## LOC100284317 – Glucose-6-phosphate 1-dehydrogenase, Zea mays [B6TSB3]

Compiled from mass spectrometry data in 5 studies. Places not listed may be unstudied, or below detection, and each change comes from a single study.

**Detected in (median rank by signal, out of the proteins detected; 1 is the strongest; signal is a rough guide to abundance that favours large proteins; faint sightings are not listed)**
* root  no. 890 of 2200 (3 studies, 680 to 1500)
* leaf  no. 1100 of 1700 (1 study)

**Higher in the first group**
* PEG osmotic stress vs control in sensitive line, in leaves of popcorn maize seedlings of the osmotic-sensitive inbred line 1877-3: 1.8-fold (n=3)